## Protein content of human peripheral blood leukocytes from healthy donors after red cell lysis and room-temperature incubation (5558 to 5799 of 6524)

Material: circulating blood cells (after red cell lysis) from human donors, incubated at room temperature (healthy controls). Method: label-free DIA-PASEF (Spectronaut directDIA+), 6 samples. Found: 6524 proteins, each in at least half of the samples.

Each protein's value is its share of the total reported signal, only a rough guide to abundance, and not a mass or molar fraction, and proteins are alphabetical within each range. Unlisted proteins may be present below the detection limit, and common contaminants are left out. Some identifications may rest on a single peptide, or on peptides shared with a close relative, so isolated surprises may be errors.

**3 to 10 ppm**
gene_name	description
A2M	Alpha-2-macroglobulin
ACBD5	Acyl-CoA-binding domain-containing protein 5
ADCY6	Adenylate cyclase type 6
AFF4	AF4/FMR2 family member 4
AMACR	Alpha-methylacyl-CoA racemase
APOL3	Apolipoprotein L3
ARHGEF5	Rho guanine nucleotide exchange factor 5
ATG16L2	Protein Atg16l2
ATXN1	Ataxin-1
BOP1	Ribosome biogenesis protein BOP1
C9orf78	Splicing factor C9orf78
CASK	Peripheral plasma membrane protein CASK
CCDC127	Coiled-coil domain-containing protein 127
CCNDBP1	Cyclin-D1-binding protein 1
CCNL1	Cyclin-L1
CD6	T-cell differentiation antigen CD6
CLDN3	Claudin-3
CROCC	Rootletin
DBT	Lipoamide acyltransferase component of branched-chain alpha-keto acid dehydrogenase complex, mitochondrial
DHRS7B	Dehydrogenase/reductase SDR family member 7B
DNTTIP2	Deoxynucleotidyltransferase terminal-interacting protein 2
DSN1	Kinetochore-associated protein DSN1 homolog
DVL3	Segment polarity protein dishevelled homolog DVL-3
FAM111A	Serine protease FAM111A
FOXJ2	Forkhead box protein J2
FRMD8	FERM domain-containing protein 8
GFM2	Ribosome-releasing factor 2, mitochondrial
GIGYF1	GRB10-interacting GYF protein 1
GIMAP2	GTPase IMAP family member 2
GNAI1	Guanine nucleotide-binding protein G(i) subunit alpha-1
GNAO1	Guanine nucleotide-binding protein G(o) subunit alpha
GPA33	Cell surface A33 antigen
GYPA	Glycophorin-A
HDLBP	Vigilin
HEATR3	HEAT repeat-containing protein 3
HPS4	HPS4 biogenesis of lysosomal organelles complex 3 subunit 2
HSF1	Heat shock factor protein 1
HSPA13	Heat shock 70 kDa protein 13
IGFALS	Insulin-like growth factor-binding protein complex acid labile subunit
IGLV2-14	Immunoglobulin lambda variable 2-14
ITPK1	Inositol-tetrakisphosphate 1-kinase
JMJD7	Bifunctional peptidase and (3S)-lysyl hydroxylase JMJD7
KAT2B	Histone acetyltransferase KAT2B
KDM1B	Lysine-specific histone demethylase 2
KHNYN	Protein KHNYN
KRI1	Protein KRI1 homolog
LAMC1	Laminin subunit gamma-1
LILRB4	Leukocyte immunoglobulin like receptor B4
MAZ	Myc-associated zinc finger protein
MCM7	DNA replication licensing factor MCM7
MIOS	GATOR2 complex protein MIOS
MKKS	Alternative protein MKKS
MR1	Major histocompatibility complex class I-related protein 1
MRPL27	Large ribosomal subunit protein bL27m
MRPL9	Large ribosomal subunit protein bL9m
NFKBIE	NF-kappa-B inhibitor epsilon
NUBP1	Cytosolic Fe-S cluster assembly factor NUBP1
PHC2	Polyhomeotic-like protein 2
PHIP	PH-interacting protein
PIP5K1C	Phosphatidylinositol 4-phosphate 5-kinase type-1 gamma
PMS2	Mismatch repair endonuclease PMS2
POLR1E	DNA-directed RNA polymerase I subunit RPA49
PON2	Serum paraoxonase/arylesterase 2
PPP1R11	E3 ubiquitin-protein ligase PPP1R11
PRPF18	Pre-mRNA-splicing factor 18
PTGR2	Prostaglandin reductase 2
PTGR3	Prostaglandin reductase 3
RAD1	Cell cycle checkpoint protein RAD1
RARRES2	Retinoic acid receptor responder protein 2
RBM28	RNA-binding protein 28
RBM5	RNA-binding protein 5
RRP15	RRP15-like protein
SCARF1	Scavenger receptor class F member 1
SDAD1	Protein SDA1 homolog
SDF4	45 kDa calcium-binding protein
SIGLEC8	Sialic acid-binding Ig-like lectin 8
SIRT6	NAD-dependent protein deacylase sirtuin-6
SLC16A7	Monocarboxylate transporter 2
SMTN	Smoothelin
SNX13	Sorting nexin-13
SREK1	Splicing regulatory glutamine/lysine-rich protein 1
ST3GAL1	CMP-N-acetylneuraminate-beta-galactosamide-alpha-2,3-sialyltransferase 1
STEAP3	Metalloreductase STEAP3
STRADA	STE20-related kinase adapter protein alpha
STUM	Protein stum homolog
TAF5L	TAF5-like RNA polymerase II p300/CBP-associated factor-associated factor 65 kDa subunit 5L
TCL1A	T-cell leukemia/lymphoma protein 1A
TFIP11	Tuftelin-interacting protein 11
TMCC1	Transmembrane and coiled-coil domains protein 1
TMEM41B	Transmembrane protein 41B
TRIAP1	TP53-regulated inhibitor of apoptosis 1
TRMT1	tRNA (guanine(26)-N(2))-dimethyltransferase
WRAP53	Telomerase Cajal body protein 1
YTHDF1	YTH domain-containing family protein 1
ZDHHC5	Palmitoyltransferase ZDHHC5

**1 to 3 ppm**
gene	protein_name
AARSD1	Alanyl-tRNA editing protein Aarsd1
ACTR8	Actin-related protein 8
ADARB1	Double-stranded RNA-specific editase 1
AGFG2	Arf-GAP domain and FG repeat-containing protein 2
ANGPT1	Angiopoietin-1
ANKRD28	Serine/threonine-protein phosphatase 6 regulatory ankyrin repeat subunit A
AP5Z1	AP-5 complex subunit zeta-1
ARHGAP10	Rho GTPase-activating protein 10
ARL6IP4	ADP-ribosylation factor-like protein 6-interacting protein 4
ATAD2	ATPase family AAA domain-containing protein 2
ATXN10	Ataxin-10
BRD1	Bromodomain-containing protein 1
BRIX1	Ribosome biogenesis protein BRX1 homolog
BUD23	18S rRNA (guanine-N(7))-methyltransferase
C17orf75	Protein Njmu-R1
C2orf69	Mitochondrial protein C2orf69
C8A	Complement component C8 alpha chain
CABIN1	Calcineurin-binding protein cabin-1
CASC3	Protein CASC3
CCDC69	Coiled-coil domain-containing protein 69
CD22	B-cell receptor CD22
CD28	T-cell-specific surface glycoprotein CD28
CD69	Early activation antigen CD69
CDK7	Cyclin-dependent kinase 7
CFHR5	Complement factor H-related protein 5
CHD3	Chromodomain-helicase-DNA-binding protein 3
CHMP5	Charged multivesicular body protein 5
COQ5	2-methoxy-6-polyprenyl-1,4-benzoquinol methylase, mitochondrial
COQ7	NADPH-dependent 3-demethoxyubiquinone 3-hydroxylase, mitochondrial
CRACD	Capping protein-inhibiting regulator of actin dynamics
DDX27	Probable ATP-dependent RNA helicase DDX27
DYNC2H1	Cytoplasmic dynein 2 heavy chain 1
EFEMP1	EGF-containing fibulin-like extracellular matrix protein 1
EHMT2	Histone-lysine N-methyltransferase EHMT2
EIF1AD	Probable RNA-binding protein EIF1AD
EIF4EBP2	Eukaryotic translation initiation factor 4E-binding protein 2
EMC6	ER membrane protein complex subunit 6
EMP3	Epithelial membrane protein 3
EP400	E1A-binding protein p400
ERMAP	Erythroid membrane-associated protein
FDX2	Ferredoxin-2, mitochondrial
FIG4	FIG4 phosphoinositide 5-phosphatase
FOLR3	Folate receptor gamma
FSTL1	Follistatin-related protein 1
FTSJ3	pre-rRNA 2'-O-ribose RNA methyltransferase FTSJ3
GAN	Gigaxonin
GON7	EKC/KEOPS complex subunit GON7
GPR107	Protein GPR107
GPR141	Probable G-protein coupled receptor 141
GSTM4	Glutathione S-transferase Mu 4
HELZ	Probable helicase with zinc finger domain
HGF	Hepatocyte growth factor
HLA-DMA	HLA class II histocompatibility antigen, DM alpha chain
IFNAR2-IL10RB	Interferon alpha/beta receptor 2
IGHG4	Immunoglobulin heavy constant gamma 4
IGHV4-4/IGHV4-30-2/IGHV4-61/…	Immunoglobulin heavy variable 4-4
IGLV3-25	Immunoglobulin lambda variable 3-25
JOSD2	Josephin-2
KLHL36	Kelch-like protein 36
LIMA1	LIM domain and actin-binding protein 1
LIPE	Hormone-sensitive lipase
ME1	NADP-dependent malic enzyme
MECR	Enoyl-[acyl-carrier-protein] reductase, mitochondrial
MED24	Mediator of RNA polymerase II transcription subunit 24
MEF2C	Myocyte-specific enhancer factor 2C
METTL13	eEF1A lysine and N-terminal methyltransferase
MILR1	Allergin-1
MINPP1	Multiple inositol polyphosphate phosphatase 1
MPHOSPH6	M-phase phosphoprotein 6
MPHOSPH8	M-phase phosphoprotein 8
MPP7	MAGUK p55 subfamily member 7
MRPL14	Large ribosomal subunit protein uL14m
MRPL35	Large ribosomal subunit protein bL35m
MRPS16	Small ribosomal subunit protein bS16m
NCOA2	Nuclear receptor coactivator 2
NDC1	Nucleoporin NDC1
NECTIN2	Nectin-2
NFATC3	Nuclear factor of activated T-cells, cytoplasmic 3
NISCH	Nischarin
NSMCE2	E3 SUMO-protein ligase NSE2
NUDT1	Oxidized purine nucleoside triphosphate hydrolase
NUDT14	Uridine diphosphate glucose pyrophosphatase NUDT14
PCM1	Pericentriolar material 1 protein
PDGFB	Platelet-derived growth factor subunit B
PIKFYVE	1-phosphatidylinositol 3-phosphate 5-kinase
PLXNB3	Plexin-B3
PPP1R10	Serine/threonine-protein phosphatase 1 regulatory subunit 10
PRR12	Proline-rich protein 12
RAB3IP	Rab-3A-interacting protein
RASSF3	Ras association domain-containing protein 3
RFK	Riboflavin kinase
RNF169	E3 ubiquitin-protein ligase RNF169
RNF2	E3 ubiquitin-protein ligase RING2
RPGR	X-linked retinitis pigmentosa GTPase regulator
RSRC1	Serine/Arginine-related protein 53
SCML2	Sex comb on midleg-like protein 2
SCYL3	Protein-associating with the carboxyl-terminal domain of ezrin
SDHAF4	Succinate dehydrogenase assembly factor 4, mitochondrial
SEPTIN8	Septin-8
SHARPIN	Sharpin
SI	Sucrase-isomaltase, intestinal
SIN3B	Paired amphipathic helix protein Sin3b
SLC19A1	Reduced folate transporter
SLC35A1	CMP-sialic acid transporter
SLC35F6	Solute carrier family 35 member F6
SLC37A4	Glucose-6-phosphate exchanger SLC37A4
SNUPN	Snurportin-1
SPINT2	Kunitz-type protease inhibitor 2
SRXN1	Sulfiredoxin-1
STAMBPL1	AMSH-like protease
SULF2	Extracellular sulfatase Sulf-2
SUMF1	Formylglycine-generating enzyme
SUPT3H	Transcription initiation protein SPT3 homolog
TAF6	Transcription initiation factor TFIID subunit 6
TAF8	Transcription initiation factor TFIID subunit 8
TARBP1	tRNA (guanosine(18)-2'-O)-methyltransferase TARBP1
TBC1D7	TBC1 domain family member 7
TDP2	Tyrosyl-DNA phosphodiesterase 2
TEC	Tyrosine-protein kinase Tec
TGFBI	Transforming growth factor-beta-induced protein ig-h3
TJAP1	Tight junction-associated protein 1
TMEM128	Transmembrane protein 128
TMEM41A	Transmembrane protein 41A
TMLHE	Trimethyllysine dioxygenase, mitochondrial
TNFRSF14	Tumor necrosis factor receptor superfamily member 14
TNRC6B	Trinucleotide repeat-containing gene 6B protein
TNS1	Tensin 1
TOE1	Target of EGR1 protein 1
TPRG1L	Tumor protein p63-regulated gene 1-like protein
TREML2	Trem-like transcript 2 protein
TSPAN15	Tetraspanin-15
TTI2	TELO2-interacting protein 2
TYK2	Non-receptor tyrosine-protein kinase TYK2
UBASH3A	Ubiquitin-associated and SH3 domain-containing protein A
UBE2J1	Ubiquitin-conjugating enzyme E2 J1
ULK3	Serine/threonine-protein kinase ULK3
USP16	Ubiquitin carboxyl-terminal hydrolase 16
VIL1	Villin-1
WDR55	WD repeat-containing protein 55
WDR59	GATOR2 complex protein WDR59
XYLB	Xylulose kinase
XYLT2	Xylosyltransferase 2
YPEL5	Protein yippee-like 5
YRDC	Threonylcarbamoyl-AMP synthase
ZC3H18	Zinc finger CCCH domain-containing protein 18
ZNF800	Zinc finger protein 800
ZNFX1	NFX1-type zinc finger-containing protein 1